Arabidopsis thaliana RPS12A (Small ribosomal subunit protein eS12z)

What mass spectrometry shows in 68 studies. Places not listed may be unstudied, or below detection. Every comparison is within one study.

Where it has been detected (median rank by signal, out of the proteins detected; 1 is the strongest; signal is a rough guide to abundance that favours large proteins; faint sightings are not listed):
- cultured cells [no. 200 of 3500 (3 studies, 130 to 360)]
- seed [no. 240 of 4600 (2 studies, 190 to 280)]
- cell suspension culture [no. 280 of 4800 (1 study)]
- rosette [no. 330 of 2500 (5 studies, 76 to 460)]
- dry seed [no. 360 of 2800 (1 study)]
- root [no. 480 of 4800 (7 studies, 120 to 740)]
- seedling [no. 460 of 3900 (16 studies, middle half 240 to 760)]
- mature pollen [no. 480 of 3700 (1 study)]
- whole plant [no. 560 of 4600 (5 studies, 180 to 780)]
- shoot [no. 620 of 4100 (6 studies, 140 to 940)]
- seedling (Arabidopsis thaliana with Actinacidiphila bryophytorum) [no. 600 of 2400 (1 study)]
- seedling (Arabidopsis thaliana with Actinacidiphila cocklensis) [no. 640 of 2400 (1 study)]
- leaf [no. 660 of 2300 (16 studies, middle half 470 to 1000)]
- leaf epidermis (Arabidopsis thaliana with Fusarium graminearum) [no. 850 of 3600 (1 study)]
- embryo [no. 680 of 1900 (1 study)]
- leaf epidermis [no. 1000 of 3700 (1 study)]

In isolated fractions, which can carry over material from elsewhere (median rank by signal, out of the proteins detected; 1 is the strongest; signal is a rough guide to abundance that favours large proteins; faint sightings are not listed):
- cell suspension culture, soluble fraction [no. 170 of 6000 (1 study)]
- seedling, heat-stable proteome [no. 71 of 650 (1 study)]
- hypocotyl, membranes [no. 110 of 910 (1 study)]
- seed, monosomes [no. 320 of 6300 (1 study)]
- inflorescence, nuclei-enriched extract [no. 270 of 3200 (1 study)]
- germinating seed, heat-stable proteome [no. 110 of 490 (1 study)]
- chloroplasts [no. 330 of 3700 (1 study)]
- leaf, membranes [no. 320 of 2600 (1 study)]
- leaf, thylakoid membranes [no. 380 of 2000 (1 study)]
- leaf, ammonium sulfate fraction [no. 360 of 1300 (1 study)]
- cultured cells, clathrin-coated vesicles [no. 750 of 3400 (1 study)]
- seed, polysomes [no. 940 of 5300 (1 study)]

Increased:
- phosphate vs phosphate-starved [Arabidopsis thaliana suspension cell cultures]: 1.9x (n=4)
- 26 h vs 6 h after imbibition [seeds of Arabidopsis thaliana Col-0]: 1.6x (n=3)
- 48 h phosphate resupply vs continued phosphate starvation [shoots of Arabidopsis thaliana seedlings]: 1.8x (n=4)

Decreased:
- combined high light and chilling stress (72 h) vs control conditions, in Col-0 [rosette leaves of Arabidopsis thaliana Col-0 plants]: 1.5x (n=3)
- imbibed (48 h) vs after-ripened seeds, monosomal fraction [seeds of Arabidopsis thaliana accession Cvi-0]: 2.5x (n=3)
- Cvi-0 vs Col-0, imbibed seeds, monosomal fraction [seeds of Arabidopsis thaliana accession Cvi-0 vs seeds of Arabidopsis thaliana accession Col-0]: 3.7x (n=3)
- Cvi-0 vs Col-0, imbibed seeds, polysomal fraction [seeds of Arabidopsis thaliana accession Cvi-0 vs seeds of Arabidopsis thaliana accession Col-0]: 3.8x (n=3)

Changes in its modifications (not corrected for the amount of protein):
- K139 ubiquitination (K-ε-GG) (Q9S9P1): dexamethasone (10 µM, 6 h, VND7 induction) vs mock, in VND7-VP16-GR line [10-day-old Arabidopsis thaliana seedlings]: 1.9x higher (n=4)
- K79 ubiquitination (K-ε-GG) (Q9S9P1): dexamethasone (10 µM, 6 h, VND7 induction) vs mock, in VND7-VP16-GR line [10-day-old Arabidopsis thaliana seedlings]: 2.6x higher (n=4)
- S94 phosphorylation (Q9S9P1): phosphate vs phosphate-starved [Arabidopsis thaliana suspension cell cultures]: quantified only in phosphate (n=4)